## RPTOR – Regulatory associated protein of MTOR complex 1, Gallus gallus

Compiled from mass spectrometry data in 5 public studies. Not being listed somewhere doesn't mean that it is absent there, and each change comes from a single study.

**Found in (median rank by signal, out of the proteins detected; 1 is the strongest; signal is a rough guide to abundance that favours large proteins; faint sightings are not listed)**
  chondrogenic micromass culture — rank 2300 of 5900 (1 study)
  DT40 cells — rank 3100 of 6100 (1 study)
  brain — rank 3200 of 6300 (1 study)
  bursa of Fabricius (Gallus gallus with Reticuloendotheliosis virus) — rank 3200 of 5600 (1 study)
  midbrain — rank 3500 of 5800 (1 study)

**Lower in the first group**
  day 15 vs day 1 of chondrogenic culture — chondrogenic micromass cultures from chicken embryonic limb bud chondroprogenitor cells — 1.9-fold (n=3)